== At1g60990 (Putative transferase At1g60990, chloroplastic) in Arabidopsis thaliana ==

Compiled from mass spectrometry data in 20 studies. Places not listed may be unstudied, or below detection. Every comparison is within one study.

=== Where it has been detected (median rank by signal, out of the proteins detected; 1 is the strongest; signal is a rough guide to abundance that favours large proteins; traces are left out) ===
  rosette	rank 1700 of 4000 (2 studies, 1300 to 2200)
  leaf	rank 1800 of 3000 (2 studies, 1700 to 1900)
  seedling	rank 2500 of 5100 (10 studies, middle half 2200 to 2600)
  shoot	rank 2500 of 5200 (4 studies, 1100 to 3700)
  whole plant	rank 4300 of 7700 (2 studies, 2700 to 5900)

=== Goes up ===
  24 h white light vs 0 h (etiolated) [whole seedlings of Arabidopsis thaliana Col-0 grown 3 days in the dark]: 2.8× (n=3)
  48 h white light vs 0 h (etiolated) [whole seedlings of Arabidopsis thaliana Col-0 grown 3 days in the dark]: 3.6× (n=3)
  72 h white light vs 0 h (etiolated) [whole seedlings of Arabidopsis thaliana Col-0 grown 3 days in the dark]: 3.5× (n=3)
  96 h white light vs 0 h (etiolated) [whole seedlings of Arabidopsis thaliana Col-0 grown 3 days in the dark]: 3.3× (n=3)

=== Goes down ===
  150 mM NaCl for 2 days vs untreated, in Col-0 [seedlings of Arabidopsis thaliana Col-0]: 1.5× (n=3)
  carbon starvation vs control with carbon [Arabidopsis thaliana Col-0 plants]: 1.8× (n=4)
  nitrogen starvation vs control with nitrogen [Arabidopsis thaliana Col-0 plants]: 2.8× (n=4)
  carbon starvation vs control with carbon, in atg5 knockout [Arabidopsis thaliana plants]: 1.7× (n=4)
  nitrogen starvation vs control with nitrogen, in atg5 knockout [Arabidopsis thaliana plants]: 3.3× (n=4); this study has 4 more such comparisons